CoQ10

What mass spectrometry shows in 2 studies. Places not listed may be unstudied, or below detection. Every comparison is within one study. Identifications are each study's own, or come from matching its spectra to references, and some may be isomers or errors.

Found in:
* brain (Mus musculus)	1 study
* feces (Mus musculus)	1 study
* kidney (Mus musculus)	1 study
* small intestine (Mus musculus)	1 study
* lung (Mus musculus)	1 study